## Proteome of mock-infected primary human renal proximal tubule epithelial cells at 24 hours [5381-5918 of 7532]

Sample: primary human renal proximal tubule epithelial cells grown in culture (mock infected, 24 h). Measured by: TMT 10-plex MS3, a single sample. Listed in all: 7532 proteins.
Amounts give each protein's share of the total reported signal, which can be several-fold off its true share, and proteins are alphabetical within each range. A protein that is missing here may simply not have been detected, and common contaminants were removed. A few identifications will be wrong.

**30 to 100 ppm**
Aladin (AAAS); tRNA-specific adenosine deaminase 1 (ADAT1); Actin filament-associated protein 1-like 1 (AFAP1L1); AFG1-like ATPase (AFG1L); Protein argonaute-3 (AGO3); 1-acyl-sn-glycerol-3-phosphate acyltransferase epsilon (AGPAT5); AKT-interacting protein (AKTIP); Anaphase-promoting complex subunit 10 (ANAPC10); Ankyrin repeat domain-containing protein 54 (ANKRD54); Rho guanine nucleotide exchange factor 37 (ARHGEF37); Beclin 1-associated autophagy-related key regulator (ATG14); Autophagy-related protein 9A (ATG9A); Phospholipid-transporting ATPase IA (ATP8A1); ATP synthase mitochondrial F1 complex assembly factor 1 (ATPAF1); Lipid droplet-regulating VLDL assembly factor AUP1 (AUP1); Bromodomain adjacent to zinc finger domain protein 2B (BAZ2B); BBSome complex member BBS7 (BBS7).
Bridge-like lipid transfer protein family member 3A (BLTP3A); BCL2/adenovirus E1B 19 kDa protein-interacting protein 3 (BNIP3); BLOC-1-related complex subunit 6 (BORCS6); Fanconi anemia group J protein (BRIP1); BSD domain-containing protein 1 (BSDC1); BUD13 homolog (BUD13); Cullin-associated NEDD8-dissociated protein 2 (CAND2); Carnosine N-methyltransferase (CARNMT1); Coiled-coil domain-containing protein 137 (CCDC137); Thyroid transcription factor 1-associated protein 26 (CCDC59); Cadherin EGF LAG seven-pass G-type receptor 1 (CELSR1); Major centromere autoantigen B (CENPB); Charged multivesicular body protein 4c (CHMP4C); CLK4-associating serine/arginine rich protein (CLASRP); Collagen alpha-1(VI) chain (COL6A1); Collagen alpha-1(VII) chain (COL7A1); COMM domain-containing protein 5 (COMMD5).
CREB-regulated transcription coactivator 2 (CRTC2); Sphingolipid delta(4)-desaturase DES1 (DEGS1); Dehydrogenase/reductase SDR family member 11 (DHRS11); Probable ATP-dependent RNA helicase DHX40 (DHX40); DnaJ homolog subfamily B member 4 (DNAJB4); DnaJ homolog subfamily B member 5 (DNAJB5); DnaJ homolog subfamily B member 6 (DNAJB6); Dual oxidase 1 (DUOX1); Eukaryotic translation elongation factor 1 epsilon-1 (EEF1E1); ELMO domain-containing protein 2 (ELMOD2); Ectonucleotide pyrophosphatase/phosphodiesterase family member 1 (ENPP1); Endoplasmic reticulum-Golgi intermediate compartment protein 2 (ERGIC2); Ena/VASP-like protein (EVL); Exosome complex component CSL4 (EXOSC1); Exostosin-like 2 (EXTL2); Serine protease FAM111A (FAM111A); Protein FAM76A (FAM76A).
F-box only protein 28 (FBXO28); Adrenodoxin, mitochondrial (FDX1); Furin (FURIN); Gamma-aminobutyric acid receptor-associated protein-like 1 (GABARAPL1); Trans-acting T-cell-specific transcription factor GATA-3 (GATA3); Ganglioside-induced differentiation-associated protein 1 (GDAP1); GRB10-interacting GYF protein 1 (GIGYF1); Golgi-associated plant pathogenesis-related protein 1 (GLIPR2); Guanine nucleotide-binding protein subunit beta-4 (GNB4); Guanine nucleotide-binding protein G(I)/G(S)/G(O) subunit gamma-5 (GNG5); GON-4-like protein (GON4L); G patch domain-containing protein 11 (GPATCH11); G protein pathway suppressor 2 (GPS2); G-protein-signaling modulator 1 (GPSM1); Glutamate-rich WD repeat-containing protein 1 (GRWD1); tRNA-queuosine alpha-mannosyltransferase (GTDC1); General transcription factor IIH subunit 4 (GTF2H4).
Histone H1.4 (H1-4); Homer protein homolog 2 (HOMER2); Heparan sulfate 2-O-sulfotransferase 1 (HS2ST1); Iron-sulfur cluster assembly 2 homolog, mitochondrial (ISCA2); Iron-sulfur cluster assembly enzyme ISCU (ISCU); Phosphatidate phosphatase LPIN2 (LPIN2); Mastermind-like protein 1 (MAML1); Mannosyl-oligosaccharide 1,2-alpha-mannosidase IA (MAN1A1); C-Jun-amino-terminal kinase-interacting protein 3 (MAPK8IP3); Mitogen-activated protein kinase 9 (MAPK9); Myelin basic protein (MBP); Magnesium-dependent phosphatase 1 (MDP1); Microsomal glutathione S-transferase 1 (MGST1); MAP kinase-interacting serine/threonine-protein kinase 1 (MKNK1); ATPase MORC2 (MORC2); MORF4 family-associated protein 1 (MRFAP1); Small ribosomal subunit protein uS3m (MRPS24).
Mitochondrial nucleoid-associated protein 1 (MTNAP1); Peptide chain release factor 1-like, mitochondrial (MTRF1L); Mitotic-spindle organizing protein 2B (MZT2B); N-alpha-acetyltransferase 16, NatA auxiliary subunit (NAA16); ATP-dependent (S)-NAD(P)H-hydrate dehydratase (NAXD); NCK-interacting protein with SH3 domain (NCKIPSD); NADH dehydrogenase [ubiquinone] 1 alpha subcomplex subunit 11 (NDUFA11); NADH dehydrogenase [ubiquinone] 1 beta subcomplex subunit 4 (NDUFB4); Non-homologous end-joining factor 1 (NHEJ1); Nostrin (NOSTRIN); Nuclear receptor-interacting protein 1 (NRIP1); 5-cytosine rRNA methyltransferase NSUN4 (NSUN4); Protein N-terminal asparagine amidohydrolase (NTAN1); Nucleoside diphosphate-linked moiety X motif 6 (NUDT6); Protein-arginine deiminase type-3 (PADI3); PAX-interacting protein 1 (PAXIP1); Pterin-4-alpha-carbinolamine dehydratase 2 (PCBD2).
Astrocytic phosphoprotein PEA-15 (PEA15); Polyhomeotic-like protein 3 (PHC3); PHD finger protein 21A (PHF21A); Phytanoyl-CoA dioxygenase, peroxisomal (PHYH); GPI ethanolamine phosphate transferase 1 (PIGN); 1-phosphatidylinositol 3-phosphate 5-kinase (PIKFYVE); 85/88 kDa calcium-independent phospholipase A2 (PLA2G6); Pleckstrin homology domain-containing family F member 2 (PLEKHF2); DNA polymerase beta (POLB); DNA polymerase delta subunit 2 (POLD2); DNA-directed RNA polymerase I subunit RPA43 (POLR1F); DNA-directed RNA polymerases I, II, and III subunit RPABC5 (POLR2L); Protoporphyrinogen oxidase (PPOX); Protein phosphatase 1 regulatory subunit 37 (PPP1R37); Protein phosphatase 1 regulatory subunit 3G (PPP1R3G); cAMP-dependent protein kinase type II-beta regulatory subunit (PRKAR2B); Proline dehydrogenase 1, mitochondrial (PRODH).
Putative peptidyl-tRNA hydrolase PTRHD1 (PTRHD1); Ras-related protein Rab-7L1 (RAB29); DNA repair and recombination protein RAD54B (RAD54B); Rap guanine nucleotide exchange factor 2 (RAPGEF2); Ras-specific guanine nucleotide-releasing factor 2 (RASGRF2); Retinol dehydrogenase 14 (RDH14); Proto-oncogene c-Rel (REL); DNA-binding protein RFX5 (RFX5); Rho-related GTP-binding protein RhoF (RHOF); E3 ubiquitin-protein ligase RING1 (RING1); E3 ubiquitin-protein ligase RNF10 (RNF10); Roundabout homolog 1 (ROBO1); Vesicle-trafficking protein SEC22a (SEC22A); Solute carrier family 35 member G2 (SLC35G2); Protein SLX4IP (SLX4IP); Guanine nucleotide exchange protein SMCR8 (SMCR8); U4/U6.U5 small nuclear ribonucleoprotein 27 kDa protein (SNRNP27).
Sorting nexin-16 (SNX16); Sorting nexin-25 (SNX25); Vinexin (SORBS3); Sortilin-related receptor (SORL1); Kinetochore protein Spc25 (SPC25); SPRY domain-containing protein 7 (SPRYD7); Serine palmitoyltransferase 3 (SPTLC3); Formylglycine-generating enzyme (SUMF1); Sulfite oxidase, mitochondrial (SUOX); KICSTOR complex protein SZT2 (SZT2); TGF-beta-activated kinase 1 and MAP3K7-binding protein 2 (TAB2); Transcription initiation factor TFIID subunit 2 (TAF2); Transcription initiation factor TFIID subunit 9 (TAF9); Phosphatidate cytidylyltransferase, mitochondrial (TAMM41); Tapasin-related protein (TAPBPL); T-complex protein 11-like protein 1 (TCP11L1); Tectonin beta-propeller repeat-containing protein 1 (TECPR1).
Alpha-globin transcription factor CP2 (TFCP2); Thrombomodulin (THBD); Rho guanine nucleotide exchange factor TIAM1 (TIAM1); Mitochondrial import inner membrane translocase subunit Tim21 (TIMM21); Transmembrane emp24 domain-containing protein 5 (TMED5); Mechanosensitive cation channel TMEM63B (TMEM63B); Transmembrane protein 70, mitochondrial (TMEM70); Protein O-mannosyl-transferase TMTC4 (TMTC4); Tumor necrosis factor receptor superfamily member 10A (TNFRSF10A); Tumor necrosis factor receptor superfamily member 10B (TNFRSF10B); Tumor necrosis factor receptor superfamily member 1A (TNFRSF1A); Cellular tumor antigen p53 (TP53); Trafficking protein particle complex subunit 4 (TRAPPC4); Trafficking protein particle complex subunit 5 (TRAPPC5); Zinc finger transcription factor Trps1 (TRPS1); Transient receptor potential cation channel subfamily V member 2 (TRPV2); Tetratricopeptide repeat protein 9A (TTC9).
Speckle targeted PIP5K1A-regulated poly(A) polymerase (TUT1); Ubiquitin-conjugating enzyme E2 G2 (UBE2G2); Ubiquitin/ISG15-conjugating enzyme E2 L6 (UBE2L6); Protein unc-13 homolog D (UNC13D); Ubiquitin carboxyl-terminal hydrolase 11 (USP11); Neurosecretory protein VGF (VGF); WD repeat-containing protein 20 (WDR20); Palmitoyltransferase ZDHHC2 (ZDHHC2); Protrudin (ZFYVE27); Zinc finger protein 24 (ZNF24).

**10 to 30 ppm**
Protein ABHD13 (ABHD13); Alpha/beta hydrolase domain-containing protein 17B (ABHD17B); Long-chain-fatty-acid--CoA ligase 6 (ACSL6); Acyl-coenzyme A synthetase ACSM3, mitochondrial (ACSM3); Acylphosphatase-1 (ACYP1); AF4/FMR2 family member 1 (AFF1); Arf-GAP domain and FG repeat-containing protein 2 (AGFG2); Angiogenic factor with G patch and FHA domains 1 (AGGF1); Transcription factor Gibbin (AHDC1); Aryl hydrocarbon receptor (AHR); Aldo-keto reductase family 1 member B10 (AKR1B10); Delta-aminolevulinic acid dehydratase (ALAD); Alpha-1,2-mannosyltransferase ALG9 (ALG9); Alpha-protein kinase 1 (ALPK1); Alsin (ALS2); Anaphase-promoting complex subunit 16 (ANAPC16); Serine/threonine-protein phosphatase 6 regulatory ankyrin repeat subunit B (ANKRD44); AP-3 complex subunit sigma-1 (AP3S1); Amyloid protein-binding protein 2 (APPBP2).
Arf-GAP with Rho-GAP domain, ANK repeat and PH domain-containing protein 2 (ARAP2); ADP-ribosylation factor-related protein 1 (ARFRP1); Rho GTPase-activating protein 11A (ARHGAP11A); AT-rich interactive domain-containing protein 4A (ARID4A); ARL14 effector protein (ARL14EP); Armadillo repeat-containing X-linked protein 2 (ARMCX2); ATPase family AAA domain-containing protein 2B (ATAD2B); Cyclic AMP-dependent transcription factor ATF-1 (ATF1); Autophagy protein 5 (ATG5); ATP synthase F(1) complex subunit delta, mitochondrial (ATP5F1D); Copper-transporting ATPase 1 (ATP7A); Attractin (ATRN); Methylglutaconyl-CoA hydratase, mitochondrial (AUH); B-cell CLL/lymphoma 7 protein family member C (BCL7C); Biogenesis of lysosome-related organelles complex 1 subunit 6 (BLOC1S6); Basic helix-loop-helix ARNT-like protein 1 (BMAL1); BolA-like protein 1 (BOLA1); BLOC-1-related complex subunit 8 (BORCS8); Bromodomain-containing protein 7 (BRD7).
UPF0449 protein C19orf25 (C19orf25); Uncharacterized protein C19orf47 (C19orf47); UPF0688 protein C1orf174 (C1orf174); Phospholipid transfer protein C2CD2L (C2CD2L); Uncharacterized protein C3orf38 (C3orf38); Voltage-dependent calcium channel subunit alpha-2/delta-1 (CACNA2D1); E3 ubiquitin-protein ligase Hakai (CBLL1); Coiled-coil domain-containing protein 115 (CCDC115); Coiled-coil domain-containing protein 12 (CCDC12); Coiled-coil domain-containing protein 149 (CCDC149); Coiled-coil domain-containing protein 32 (CCDC32); Coiled-coil domain-containing protein 90B, mitochondrial (CCDC90B); G2/mitotic-specific cyclin-B2 (CCNB2); Serine-rich coiled-coil domain-containing protein 2 (CCSER2); Cytidine deaminase (CDA); Sororin (CDCA5); Centromere protein V (CENPV); Centrosomal protein of 89 kDa (CEP89); Complement factor H (CFH).
Small ribosomal subunit protein mS37 (CHCHD1); Coiled-coil-helix-coiled-coil-helix domain-containing protein 5 (CHCHD5); Cytoskeleton-associated protein 2-like (CKAP2L); CAP-Gly domain-containing linker protein 4 (CLIP4); COP9 signalosome complex subunit 9 (COPS9); Coatomer subunit zeta-1 (COPZ1); Cytochrome c oxidase copper chaperone (COX17); Mitochondrial inner membrane protein COX18 (COX18); Ciliary rootlet coiled-coil protein 2 (CROCC2); Cryptochrome-1 (CRY1); Cytoplasmic tRNA 2-thiolation protein 2 (CTU2); DDB1- and CUL4-associated factor 10 (DCAF10); DCN1-like protein 4 (DCUN1D4); DENN domain-containing protein 11 (DENND11); Protein kintoun (DNAAF2); DnaJ homolog subfamily C member 5 (DNAJC5); Diphthine--ammonia ligase (DPH6); Desmocollin-2 (DSC2); Dual serine/threonine and tyrosine protein kinase (DSTYK).
Cytoplasmic dynein 2 intermediate chain 1 (DYNC2I1); Cytoplasmic dynein 2 light intermediate chain 1 (DYNC2LI1); Dual specificity tyrosine-phosphorylation-regulated kinase 1A (DYRK1A); ER degradation-enhancing alpha-mannosidase-like protein 1 (EDEM1); Eukaryotic translation initiation factor 1 (EIF1); Probable RNA-binding protein EIF1AD (EIF1AD); DNA repair endonuclease XPF (ERCC4); Separin (ESPL1); Splicing factor ESS-2 homolog (ESS2); Transcription factor ETV6 (ETV6); Histone-lysine N-methyltransferase EZH1 (EZH1); 40-kDa huntingtin-associated protein (F8A1); FAS-associated factor 2 (FAF2); Protein FAM171A1 (FAM171A1); Protein FAM177A1 (FAM177A1); Protein FAM204A (FAM204A); Protein FAM210A (FAM210A); F-box only protein 11 (FBXO11); F-BAR and double SH3 domains protein 2 (FCHSD2).
L-fucose kinase (FCSK); FGFR1 oncogene partner 2 (FGFR1OP2); Four and a half LIM domains protein 3 (FHL3); Filamin-A-interacting protein 1 (FILIP1); Fos-related antigen 2 (FOSL2); Forkhead box protein K2 (FOXK2); Protein FRA10AC1 (FRA10AC1); Frizzled-1 (FZD1); Galactocerebrosidase (GALC); GRB2-associated and regulator of MAPK protein 1 (GAREM1); GATA zinc finger domain-containing protein 1 (GATAD1); 2-amino-3-ketobutyrate coenzyme A ligase, mitochondrial (GCAT); Gem-associated protein 2 (GEMIN2); DNA replication complex GINS protein PSF2 (GINS2); N-acetylglucosamine-1-phosphotransferase subunit gamma (GNPTG); GPALPP motifs-containing protein 1 (GPALPP1); Vasculin (GPBP1); Protein GPR108 (GPR108); Growth factor receptor-bound protein 7 (GRB7).
General transcription factor 3C polypeptide 6 (GTF3C6); Guanylate cyclase soluble subunit alpha-1 (GUCY1A1); HAUS augmin-like complex subunit 7 (HAUS7); Histone deacetylase 4 (HDAC4); 5'-deoxynucleotidase HDDC2 (HDDC2); Haloacid dehalogenase-like hydrolase domain-containing protein 3 (HDHD3); Non-histone chromosomal protein HMG-17 (HMGN2); Checkpoint protein HUS1 (HUS1); Little elongation complex subunit 1 (ICE1); Interferon-induced protein with tetratricopeptide repeats 2 (IFIT2); Insulin-like growth factor-binding protein 2 (IGFBP2); Immunoglobulin superfamily member 8 (IGSF8); SOSS complex subunit C (INIP); Chromatin-remodeling ATPase INO80 (INO80); Inositol polyphosphate-5-phosphatase A (INPP5A); Type II inositol 1,4,5-trisphosphate 5-phosphatase (INPP5B); Interleukin-1 receptor-associated kinase 1 (IRAK1); KICSTOR complex protein ITFG2 (ITFG2); Inositol-trisphosphate 3-kinase B (ITPKB).
Inositol 1,4,5-trisphosphate receptor-interacting protein (ITPRIP); Bifunctional arginine demethylase and lysyl-hydroxylase JMJD6 (JMJD6); Transcription factor JunB (JUNB); Katanin p80 WD40 repeat-containing subunit B1 (KATNB1); Kazrin (KAZN); BTB/POZ domain-containing protein KCTD9 (KCTD9); Lysine-specific demethylase 6A (KDM6A); Alpha-ketoglutarate dehydrogenase component 4 (KGD4); Protein moonraker (KIAA0753); Kinesin light chain 3 (KLC3); Kelch-like protein 12 (KLHL12); V-SNARE coiled-coil homology domain-containing protein (L7N2F9); Laminin subunit beta-2 (LAMB2); tRNA wybutosine-synthesizing protein 4 (LCMT2); Lipid droplet-associated hydrolase (LDAH); LIM domain-binding protein 1 (LDB1); Endothelial lipase (LIPG); Lipase maturation factor 2 (LMF2); DISP complex protein LRCH3 (LRCH3).
Ligand-dependent nuclear receptor-interacting factor 1 (LRIF1); Low-density lipoprotein receptor-related protein 10 (LRP10); U6 snRNA-associated Sm-like protein LSm5 (LSM5); Macrophage erythroblast attacher (MAEA); Mitogen-activated protein kinase kinase kinase 6 (MAP3K6); Mitogen-activated protein kinase 12 (MAPK12); Mitogen-activated protein kinase 6 (MAPK6); Target of rapamycin complex 2 subunit MAPKAP1 (MAPKAP1); MAP kinase-activated protein kinase 5 (MAPKAPK5); Microtubule-associated serine/threonine-protein kinase 2 (MAST2); Acyl-coenzyme A thioesterase MBLAC2 (MBLAC2); Chromatin modification-related protein MEAF6 (MEAF6); Mediator of RNA polymerase II transcription subunit 27 (MED27); Mediator of RNA polymerase II transcription subunit 6 (MED6); Ribosome assembly protein METTL17, mitochondrial (METTL17); tRNA N(3)-cytidine methyltransferase METTL6 (METTL6); Alpha-1,3-mannosyl-glycoprotein 2-beta-N-acetylglucosaminyltransferase (MGAT1); MIF4G domain-containing protein (MIF4GD); Myeloid leukemia factor 2 (MLF2).
Protein AF-9 (MLLT3); Matrix metalloproteinase-15 (MMP15); Protein MMS22-like (MMS22L); Molybdopterin synthase catalytic subunit (MOCS2); MRG/MORF4L-binding protein (MRGBP); Large ribosomal subunit protein uL14m (MRPL14); Large ribosomal subunit protein bL20m (MRPL20); 39S ribosomal protein L34, mitochondrial (MRPL34); Magnesium transporter MRS2 homolog, mitochondrial (MRS2); Macrophage-stimulating protein receptor (MST1R); Transcription termination factor 3, mitochondrial (MTERF3); Mitochondrial fission regulator 1-like (MTFR1L); Mitochondrial ribosome-associated GTPase 2 (MTG2); Phosphatidylinositol-3,5-bisphosphate 3-phosphatase MTMR4 (MTMR4); Microtubule-associated tumor suppressor 1 (MTUS1); Deubiquitinase MYSM1 (MYSM1); NAD kinase (NADK); H/ACA ribonucleoprotein complex non-core subunit NAF1 (NAF1); N-acetylglucosamine-1-phosphodiester alpha-N-acetylglucosaminidase (NAGPA).
Asparaginyl-tRNA synthetase (NARS2); Neuron navigator 3 (NAV3); Neurobeachin (NBEA); NADH dehydrogenase [ubiquinone] 1 alpha subcomplex subunit 8 (NDUFA8); Sialidase-1 (NEU1); Nuclear factor of activated T-cells, cytoplasmic 3 (NFATC3); Nuclear factor interleukin-3-regulated protein (NFIL3); Peptide-N(4)-(N-acetyl-beta-glucosaminyl)asparagine amidase (NGLY1); NACHT, LRR and PYD domains-containing protein 2 (NLRP2); Nucleolar protein 12 (NOL12); Ribosome biogenesis protein NOP53 (NOP53); COUP transcription factor 2 (NR2F2); 5'-nucleotidase domain-containing protein 3 (NT5DC3); 2'-5'-oligoadenylate synthase 2 (OAS2); Occludin (OCLN); 2-oxoglutarate dehydrogenase-like, mitochondrial (OGDHL); Opioid growth factor receptor-like protein 1 (OGFRL1); Oligophrenin-1 (OPHN1); tRNA N6-adenosine threonylcarbamoyltransferase, mitochondrial (OSGEPL1).
Oxidoreductase NAD-binding domain-containing protein 1 (OXNAD1); Pantothenate kinase 1 (PANK1); Poly(A) polymerase gamma (PAPOLG); Protocadherin gamma-C3 (PCDHGC3); Proprotein convertase subtilisin/kexin type 9 (PCSK9); Chronophin (PDXP); 6-phosphofructo-2-kinase/fructose-2,6-bisphosphatase 4 (PFKFB4); PHD finger protein 10 (PHF10); Phosphorylase b kinase regulatory subunit alpha, liver isoform (PHKA2); Phytanoyl-CoA dioxygenase domain-containing protein 1 (PHYHD1); Phosphatidylserine decarboxylase proenzyme, mitochondrial (PISD); Pleckstrin homology domain-containing family M member 1 (PLEKHM1); Perilipin-2 (PLIN2); Probable thioesterase PNKD (PNKD); Paraneoplastic antigen Ma1 (PNMA1); DNA polymerase epsilon subunit 4 (POLE4); DNA-directed RNA polymerase II subunit RPB3 (POLR2C); Protein O-linked-mannose beta-1,2-N-acetylglucosaminyltransferase 1 (POMGNT1); Inositol hexakisphosphate and diphosphoinositol-pentakisphosphate kinase 1 (PPIP5K1).
Protein phosphatase 1 regulatory subunit 14B (PPP1R14B); Serine/threonine-protein phosphatase 2A 55 kDa regulatory subunit B delta isoform (PPP2R2D); PRKR-interacting protein 1 (PRKRIP1); Protein arginine N-methyltransferase 7 (PRMT7); Tyrosine-protein phosphatase non-receptor type 3 (PTPN3); Queuine tRNA-ribosyltransferase accessory subunit 2 (QTRT2); Ras-related protein Rab-24 (RAB24); Ras-related protein Rab-2A (RAB2A); Geranylgeranyl transferase type-2 subunit beta (RABGGTB); Guanine nucleotide exchange factor MSS4 (RABIF); Ras-related C3 botulinum toxin substrate 2 (RAC2); RAD51-associated protein 1 (RAD51AP1); DNA repair protein RAD51 homolog 3 (RAD51C); Cell cycle checkpoint control protein RAD9A (RAD9A); Ras association domain-containing protein 4 (RASSF4); Ribokinase (RBKS); Retinol-binding protein 1 (RBP1); Receptor expression-enhancing protein 6 (REEP6); E3 ubiquitin-protein ligase rififylin (RFFL).
Rho-related GTP-binding protein RhoQ (RHOQ); RNA-binding region-containing protein 3 (RNPC3); Protein rogdi homolog (ROGDI); Ribonuclease P protein subunit p21 (RPP21); Ribosomal protein S6 kinase delta-1 (RPS6KC1); RNA polymerase I-specific transcription initiation factor RRN3 (RRN3); RING1 and YY1-binding protein (RYBP); Sterile alpha motif domain-containing protein 9-like (SAMD9L); Histone deacetylase complex subunit SAP130 (SAP130); Spindle assembly abnormal protein 6 homolog (SASS6); Scavenger receptor class B member 1 (SCARB1); Protein-associating with the carboxyl-terminal domain of ezrin (SCYL3); Epimerase family protein SDR39U1 (SDR39U1); Protein sel-1 homolog 3 (SEL1L3); Sideroflexin-5 (SFXN5); Protein Shroom3 (SHROOM3); SIN3-HDAC complex-associated factor (SINHCAF); Solute carrier family 12 member 9 (SLC12A9); Sodium-dependent phosphate transporter 2 (SLC20A2).
Kidney mitochondrial carrier protein 1 (SLC25A30); Long-chain fatty acid transport protein 2 (SLC27A2); Neutral amino acid transporter 9 (SLC38A9); Zinc transporter ZIP10 (SLC39A10); Sodium- and chloride-dependent creatine transporter 1 (SLC6A8); Solute carrier organic anion transporter family member 4A1 (SLCO4A1); Ribosome biogenesis protein SLX9 homolog (SLX9); Sorting nexin-10 (SNX10); Sorting nexin-29 (SNX29); Suppressor of cytokine signaling 6 (SOCS6); Nuclear body protein SP140 (SP140); Spindle and centriole-associated protein 1 (SPICE1); Spindlin interactor and repressor of chromatin-binding protein (SPINDOC); Protein sprouty homolog 2 (SPRY2); Polyprenal reductase (SRD5A3); Sulfiredoxin-1 (SRXN1); Suppressor of tumorigenicity 14 protein (ST14); Serine/threonine-protein kinase 17B (STK17B); Syntaxin-6 (STX6).
Syntaxin-binding protein 5 (STXBP5); Small ubiquitin-related modifier 2 (SUMO2); STAGA complex 65 subunit gamma (SUPT7L); Surfeit locus protein 4 (SURF4); Pre-mRNA-splicing factor SYF2 (SYF2); Synaptopodin (SYNPO); Transcriptional adapter 2-beta (TADA2B); TAF5-like RNA polymerase II p300/CBP-associated factor-associated factor 65 kDa subunit 5L (TAF5L); tRNA (guanosine(18)-2'-O)-methyltransferase TARBP1 (TARBP1); TBC1 domain family member 24 (TBC1D24); Trichoplein keratin filament-binding protein (TCHP); Tyrosyl-DNA phosphodiesterase 2 (TDP2); Transcription factor AP-4 (TFAP4); Homeobox protein TGIF1 (TGIF1); 52 kDa repressor of the inhibitor of the protein kinase (THAP12); Protein THEMIS2 (THEMIS2); Thrombospondin type-1 domain-containing protein 1 (THSD1); Mitochondrial import inner membrane translocase subunit Tim17-A (TIMM17A); Mitochondrial import inner membrane translocase subunit Tim23B (TIMM23B).
Thymidine kinase, cytosolic (TK1); Transmembrane protein 106B (TMEM106B); Transmembrane protein 181 (TMEM181); Transmembrane protein 245 (TMEM245); Transmembrane protein 248 (TMEM248); Mechanosensitive cation channel TMEM63A (TMEM63A); Tropomodulin-2 (TMOD2); BTB/POZ domain-containing adapter for CUL3-mediated RhoA degradation protein 2 (TNFAIP1); Tumor necrosis factor receptor superfamily member 21 (TNFRSF21); Poly [ADP-ribose] polymerase tankyrase-2 (TNKS2); Mitochondrial import receptor subunit TOM5 homolog (TOMM5); DNA topoisomerase 3-alpha (TOP3A); EKC/KEOPS complex subunit TPRKB (TPRKB); TNF receptor-associated factor 4 (TRAF4); Trafficking protein particle complex subunit 2-like protein (TRAPPC2L); E3 ubiquitin-protein ligase TRIM11 (TRIM11); Tripartite motif-containing protein 44 (TRIM44); tRNA (adenine(58)-N(1))-methyltransferase, mitochondrial (TRMT61B); TSC22 domain family protein 2 (TSC22D2).
Tetraspanin-14 (TSPAN14); Tetraspanin-3 (TSPAN3); U5 small nuclear ribonucleoprotein TSSC4 (TSSC4); Thiosulfate sulfurtransferase/rhodanese-like domain-containing protein 2 (TSTD2); Tetratricopeptide repeat protein 39A (TTC39A); Tetratricopeptide repeat protein 7B (TTC7B); TELO2-interacting protein 1 homolog (TTI1); Tubulin--tyrosine ligase (TTL); Protein tweety homolog 3 (TTYH3); Thioredoxin, mitochondrial (TXN2); Thioredoxin-like protein 4A (TXNL4A); Non-receptor tyrosine-protein kinase TYK2 (TYK2); Ubiquitin-conjugating enzyme E2 variant 2 (UBE2V2); Ubiquitin-protein ligase E3B (UBE3B); Ubiquilin-1 (UBQLN1); UDP-glucuronosyltransferase 2A3 (UGT2A3); Ubiquinol-cytochrome c reductase complex assembly factor 1 (UQCC1); Ubiquitin carboxyl-terminal hydrolase 54 (USP54); Vang-like protein 1 (VANGL1).
Vascular endothelial growth factor A, long form (VEGFA); Vitamin K epoxide reductase complex subunit 1-like protein 1 (VKORC1L1); WD repeat-containing protein 54 (WDR54); NEDD4-like E3 ubiquitin-protein ligase WWP1 (WWP1); YEATS domain-containing protein 4 (YEATS4); Protein YIPF5 (YIPF5); Protein yippee-like 5 (YPEL5); Zinc finger CCHC domain-containing protein 2 (ZCCHC2); mRNA decay activator protein ZFP36L2 (ZFP36L2); Zinc finger protein-like 1 (ZFPL1); Zinc finger MIZ domain-containing protein 1 (ZMIZ1); Zinc finger protein 385A (ZNF385A); Zinc finger protein 574 (ZNF574); Zinc finger protein 629 (ZNF629); Zinc finger protein 770 (ZNF770); E3 ubiquitin-protein ligase ZNRF2 (ZNRF2).